## Lman2l (VIP36-like protein) in Mus musculus

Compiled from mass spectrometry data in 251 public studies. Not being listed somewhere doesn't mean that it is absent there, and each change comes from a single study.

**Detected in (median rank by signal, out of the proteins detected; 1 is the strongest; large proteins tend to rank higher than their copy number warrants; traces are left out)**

  gonadal adipose tissue — rank 1000 of 6400 (1 study)
  NSC-34 cells — rank 1100 of 6300 (1 study)
  forebrain excitatory neurons — rank 1000 of 4700 (1 study)
  astrocytes — rank 1400 of 6200 (1 study)
  inhibitory forebrain neurons — rank 1100 of 3800 (1 study)
  gonadal white adipose tissue — rank 640 of 1000 (1 study)
  Neuro-2a cells — rank 1800 of 7200 (2 studies)
  dorsal root ganglion — rank 1900 of 7900 (3 studies, 1800 to 2100)
  adipose tissue — rank 1700 of 6500 (1 study)
  cortex — rank 1800 of 6700 (1 study)
  primary neurons — rank 2200 of 9200 (1 study)
  muscle-tendon junction — rank 1300 of 3400 (1 study)
  tendon — rank 1400 of 3600 (1 study)
  cortical cultures — rank 1500 of 4200 (1 study)
  large intestine — rank 2000 of 7300 (1 study)
  cortical cultures (Mus musculus with Human alphaherpesvirus 1) — rank 1600 of 4100 (1 study)
  MII oocytes — rank 1800 of 5200 (2 studies, 1200 to 2400)
  spinal cord macrophages — rank 2300 of 8400 (1 study)
  cortical astrocytes — rank 2100 of 6500 (1 study)
  brown adipose tissue — rank 1900 of 5000 (8 studies, middle half 1800 to 2000)
  cardiac outflow tract — rank 2100 of 6200 (1 study)
  MIN6 cells — rank 2500 of 8300 (1 study)
  ovary — rank 2300 of 6900 (2 studies, 1300 to 3300)
  pancreatic islets — rank 2400 of 7200 (4 studies, 1700 to 3000)
  kidney tubules — rank 2200 of 6100 (2 studies)
  embryonic cerebral cortex — rank 2200 of 6200 (2 studies, 2000 to 2400)
  subcutaneous adipose tissue — rank 2200 of 6200 (2 studies, 2100 to 2400)
  glomeruli — rank 2800 of 9700 (1 study)
  hippocampal neurons — rank 2500 of 7300 (2 studies, 1800 to 3100)
  visceral adipose tissue — rank 2300 of 6300 (2 studies, 2200 to 2400)
  hypothalamus — rank 2400 of 6700 (4 studies, 1900 to 3700)
  subcutaneous white adipose tissue — rank 2300 of 6100 (3 studies, 1100 to 2300)
  neural retina — rank 2300 of 6200 (2 studies, 1900 to 2700)
  Hoxb8-derived neutrophils — rank 1800 of 3900 (1 study)
  gonadal white adipocytes — rank 2600 of 7600 (1 study)
  lung fibroblasts — rank 2500 of 7100 (1 study)
  cortical neurons — rank 2300 of 6000 (5 studies, 1300 to 3300)
  hepatoma cells — rank 2800 of 8600 (1 study)
  GT1-7 cells — rank 1900 of 3700 (1 study)
  stomach — rank 2800 of 7700 (3 studies, 1800 to 4100)
  cultured microglia — rank 2600 of 7000 (1 study)
  nucleus pulposus — rank 2100 of 4300 (1 study)
  hippocampal CA pyramidal cell layer — rank 1900 of 3800 (1 study)
  kidney glomerulus — rank 3000 of 8800 (1 study)
  retina — rank 2400 of 5400 (6 studies, 1700 to 2900)
  cerebellum — rank 2700 of 6600 (5 studies, 1700 to 3300)
  pancreas — rank 2900 of 7400 (2 studies, 2800 to 2900)
  thoracic aorta — rank 3000 of 7900 (1 study)
  mIMCD3 cells — rank 2500 of 5400 (1 study)
  cardiomyocytes — rank 2600 of 5800 (2 studies, 1900 to 3200)
  late 2-cell embryo — rank 2400 of 5200 (2 studies, 2300 to 2600)
  hippocampus — rank 2600 of 5900 (18 studies, middle half 2400 to 3200)
  microglia — rank 2700 of 6100 (8 studies, middle half 2300 to 2900)
  testis — rank 3100 of 8400 (3 studies, 2600 to 3900)
  podocytes — rank 3000 of 7400 (1 study)
  thymus — rank 3100 of 7800 (3 studies, 2100 to 3300)
  cerebral cortex — rank 2900 of 7200 (3 studies, 1900 to 3700)
  tibialis anterior muscle — rank 1900 of 3000 (1 study)
  granulosa cells — rank 2000 of 3200 (1 study)
  gastric epithelial cells — rank 2400 of 4400 (1 study)
  spinal cord stem cell cultures — rank 2500 of 4900 (1 study)
  late 1-cell embryo — rank 2600 of 5200 (2 studies, 2200 to 3100)
  diaphragm — rank 2800 of 6100 (1 study)
  kidney — rank 2800 of 5900 (15 studies, middle half 2600 to 3000)
  soleus muscle — rank 2700 of 5000 (3 studies, 2100 to 2900)
  skeletal muscle — rank 2300 of 3800 (5 studies, 1600 to 2800)
  quadriceps muscle — rank 2600 of 4700 (2 studies, 2300 to 2900)
  lung neutrophils — rank 2500 of 4200 (1 study)
  BV-2 cells — rank 3400 of 8100 (1 study)
  lung — rank 3300 of 7400 (8 studies, middle half 2500 to 3700)
  fibroblasts — rank 3400 of 7900 (1 study)
  midbrain — rank 2700 of 5100 (1 study)
  round spermatids — rank 3200 of 7000 (1 study)
  peritoneal macrophages — rank 3200 of 6800 (1 study)
  embryo head — rank 3400 of 7400 (1 study)
  right ventricle — rank 2700 of 4800 (2 studies, 2100 to 3300)
  epididymal white adipose tissue — rank 3100 of 6200 (3 studies, 2000 to 3800)
  bone marrow neutrophils — rank 2600 of 4200 (1 study)
  brain — rank 3300 of 6900 (16 studies, middle half 2500 to 3600)
  oocytes — rank 2400 of 3700 (3 studies, 2100 to 2800)
  C2C12 cells — rank 3400 of 7200 (1 study)
  hepatocytes — rank 3500 of 7100 (2 studies, 2800 to 4200)
  spinal cord neural stem cells — rank 3000 of 5400 (1 study)
  MEF cells — rank 3000 of 5100 (1 study)
  circle of Willis — rank 2700 of 4000 (1 study)
  liver-recruited macrophages — rank 2900 of 4600 (1 study)
  MutuDC cells — rank 3400 of 6400 (1 study)
  bone marrow — rank 3700 of 7600 (2 studies, 2400 to 5000)
  cultured hippocampal neurons — rank 2900 of 4400 (1 study)
  Hepa 1-6 cells — rank 3800 of 7800 (1 study)
  retinal progenitor cells — rank 3000 of 4700 (1 study)
  primary myoblasts — rank 2800 of 4100 (1 study)
  left ventricle — rank 3000 of 4800 (3 studies, 2500 to 3700)
  lung tumor — rank 3300 of 5500 (1 study)
  colon epithelial cells — rank 3700 of 6800 (3 studies, 2900 to 3700)
  liver — rank 3500 of 6300 (24 studies, middle half 3300 to 3900)
  striatum — rank 3600 of 6500 (5 studies, 2900 to 4600)
  glomerulus — rank 3200 of 5100 (2 studies, 2500 to 3900)
  immortalized macrophages — rank 3100 of 4900 (1 study)
  T cells — rank 3500 of 6100 (1 study)
  forebrain — rank 3900 of 7600 (1 study)
  BMA3.1A7 cells — rank 3400 of 5500 (1 study)
  RAW264.7 cells — rank 3400 of 5700 (2 studies, 3400 to 3500)
  bone marrow-derived macrophages — rank 3700 of 6300 (3 studies, 2200 to 3700)
  heart — rank 3400 of 5500 (7 studies, 1500 to 3600)
  J774A.1 cells — rank 3600 of 5900 (1 study)
  hematopoietic progenitor cells — rank 3800 of 6600 (1 study)
  thalamus — rank 4400 of 8800 (1 study)
  dentate gyrus — rank 3200 of 4700 (1 study)
  small intestine — rank 3600 of 6000 (2 studies, 3100 to 4200)
  N9 microglia — rank 3800 of 6300 (1 study)
  muscle stem cells — rank 4000 of 6900 (1 study)
  embryonic fibroblasts — rank 4000 of 6800 (11 studies, middle half 3600 to 4400)
  brain endothelial cells — rank 3600 of 5500 (3 studies, 2600 to 3700)
  pluripotent stem cells — rank 4000 of 7000 (1 study)
  blood myeloid cells — rank 3800 of 6000 (1 study)
  sciatic nerve — rank 4100 of 7000 (3 studies, 3700 to 4500)
  anterior presomitic mesoderm — rank 4300 of 7500 (1 study)
  nucleus accumbens — rank 3600 of 5400 (1 study)
  pancreatic cancer cells — rank 4200 of 7100 (1 study)
  small cell lung cancer cells — rank 3800 of 5700 (1 study)
  spermatocytes — rank 4200 of 7000 (1 study)
  posterior presomitic mesoderm — rank 4300 of 7400 (1 study)
  jejunum — rank 4400 of 7600 (2 studies, 3300 to 5500)
  NIH-3T3 cells — rank 4200 of 6800 (2 studies, 4100 to 4200)
  immortalized bone marrow-derived macrophages — rank 4000 of 6300 (1 study)
  pelvis — rank 4000 of 6100 (1 study)
  prefrontal cortex — rank 4000 of 6200 (1 study)
  intestine — rank 4600 of 8000 (1 study)
  somites — rank 4500 of 7500 (1 study)
  Ba/F3 cells — rank 3900 of 5700 (1 study)
  tenocytes — rank 4100 of 6200 (1 study)
  IMG microglial cells — rank 4600 of 7700 (2 studies, 4000 to 5200)
  splenic red pulp macrophages — rank 4200 of 6400 (1 study)
  spleen — rank 4700 of 7800 (6 studies, 3000 to 6000)
  CD8+ T cells — rank 4700 of 7700 (3 studies, 3900 to 5100)
  mini-oocytes — rank 4200 of 6000 (1 study)
  B16-F10 cells — rank 4800 of 7400 (1 study)
  blood progenitor cells — rank 5700 of 8300 (1 study)

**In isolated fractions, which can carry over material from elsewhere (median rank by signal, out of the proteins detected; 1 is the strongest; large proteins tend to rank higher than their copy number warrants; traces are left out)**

  brain, extracellular vesicles — rank 340 of 3700 (1 study)
  adipocytes, extracellular vesicles — rank 280 of 1800 (1 study)
  lung, extracellular vesicles — rank 400 of 2600 (1 study)
  mesothelial cells, membranes — rank 680 of 6000 (1 study)
  bone marrow, membranes — rank 2200 of 8900 (1 study)
  brain microvessels, microvascular fragments — rank 2700 of 9100 (1 study)

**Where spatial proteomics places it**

  endoplasmic reticulum and golgi apparatus — E14TG2a cells

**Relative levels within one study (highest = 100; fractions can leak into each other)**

  gonadal adipose tissue 100, subcutaneous white adipose tissue 97, stomach 45, brain 45, down to heart 16
  dorsal root ganglion 100, dorsal spinal cord 56, sciatic nerve 28, paw skin 14
  fractions of neural stem cells: whole 100, nucleus 75, cytosol 42
  fractions of 4T1 cells: 2800 g pellet 100, motile vesicles 88, blebbisomes 32, large extracellular vesicles 26, down to small extracellular vesicles 11

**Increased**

  quizartinib (24 h) vs untreated [mouse Ba/F3 cells expressing FLT3-ITD with the insertion in the juxtamembrane domain]: 1.5x (n=4)
  pexidartinib (PLX3397) microglia depletion vs untreated control [cerebrospinal fluid of 3-month-old C57BL/6J mice]: 1.8x (n=9)
  CYLD-deficient vs wild-type, day 3 of reprogramming [mouse embryonic fibroblasts and early iPSC colonies during reprogramming with Yamanaka factors]: 1.7x (n=3)
  50 nM rapamycin (40 h) vs DMSO in Elp3 knockout cells [mouse EPP2 pancreatic cancer cells with doxycycline-induced Cas9]: 1.6x (n=5)
  72 h vs 0 h [mouse embryonic stem cell-derived gastruloids]: 1.9x (n=3)
  96 h vs 0 h [mouse embryonic stem cell-derived gastruloids]: 2x (n=3)
  120 h vs 0 h [mouse embryonic stem cell-derived gastruloids]: 2.5x (n=3)
  day 4 neutrophils vs day 0 progenitors, control cells [neutrophils differentiated from mouse Hoxb8 cells for 4 days vs mouse Hoxb8 cell-derived progenitors, before differentiation]: 4.5x (n=3)
  30% caloric restriction vs ad libitum feeding, both with vehicle [kidney of adult male C57Bl6 mice]: 2.5x (n=5)
  lanifibranor (30 mg/kg, 21 days) vs vehicle [liver of female Lal-/- (lysosomal acid lipase-deficient) mice]: 2.1x (n=4)
  E15.5 vs E14 [neocortex lysate of CD-1 mice]: 2.4x (n=3)
  zygotene vs leptotene spermatocytes [sorted male germ cells from mouse testis]: 1.8x (n=3)
  early diplotene vs late pachytene spermatocytes [sorted male germ cells from mouse testis]: 1.6x (n=3)

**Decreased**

  obese vs lean mice, ultracentrifugation-isolated AdEVs [adipocyte-derived extracellular vesicles from epididymal white adipose tissue of male C57BL/6J mice, isolated by ultracentrifugation]: 4.1x (n=4)
  obese vs lean mice, SEC-isolated AdEVs [adipocyte-derived extracellular vesicles from epididymal white adipose tissue of male C57BL/6J mice, isolated by size-exclusion chromatography]: 2.7x (n=4)
  anti-IgM + anti-CD40 (40 h) vs naive [B cells purified from lymph nodes of adult C57BL/6 mice]: 1.8x (n=3)
  high-fat diet vs normal chow diet [interscapular brown adipose tissue of mice]: 1.4x (n=4)
  day 3 vs day 0 of reprogramming, wild-type [mouse embryonic fibroblasts and early iPSC colonies during reprogramming with Yamanaka factors]: 2.3x (n=3)
  day 3 vs day 0 of reprogramming, CYLD-deficient [mouse embryonic fibroblasts and early iPSC colonies during reprogramming with Yamanaka factors]: 1.6x (n=3)
  LPS (6 h) vs untreated [immortalized mouse macrophages (wild type)]: 1.9x (n=3)
  LPS (6 h) vs untreated, in MARCKS knockout cells [immortalized mouse macrophages with CRISPR MARCKS knockout]: 2.4x (n=3)
  LPS (24 h) vs untreated, in MARCKS knockout cells [immortalized mouse macrophages with CRISPR MARCKS knockout]: 2.4x (n=3)
  liver-specific Lonp1 knockout vs wild type [liver of mice]: 1.5x (n=3)
  4F mini-oocytes (day 21) vs in vivo fully grown oocytes [oocyte-like cells (mini-oocytes) induced in culture from mouse embryonic stem cells vs fully grown oocytes collected from ovaries of mice]: 1.6x (n=3)
  14-week-old vs 4-week-old females [sciatic nerve of C57BL/6J mice]: 1.5x (n=3)
  high-fat diet vs control diet [visceral white adipose tissue of adult male C57BL/6 mice]: 1.6x (n=6)

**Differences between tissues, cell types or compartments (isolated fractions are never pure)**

  MoVes vs small EVs [extracellular vesicles from mouse 4T1 breast cancer cells]: 9.1x higher (n=3)
  MoVes vs large EVs [extracellular vesicles from mouse 4T1 breast cancer cells]: 2.9x higher (n=3)
  dorsal spinal cord vs dorsal root ganglia [Mus musculus]: 1.7x lower (n=6)
  kidney vs liver, ZT10 [Mus musculus nuclear extract]: 2.5x higher (n=3)
  nucleus vs cytosol [mouse neural stem cells]: 1.7x higher (n=4)
  pDC vs cDC1 [Mus musculus]: 2.9x higher (n=4)
  pDC vs cDC2 [Mus musculus]: 2x higher (n=4)
  thymus vs spleen [Mus musculus]: 2.5x higher (n=3)